Nicotinic acid ribonucleoside

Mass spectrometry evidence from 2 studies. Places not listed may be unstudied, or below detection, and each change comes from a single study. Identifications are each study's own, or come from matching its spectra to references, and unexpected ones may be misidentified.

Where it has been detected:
- mother bulb (Corydalis yanhusuo)  1 study
- son bulb (Corydalis yanhusuo)  1 study
- fruit (Eriobotrya japonica)  1 study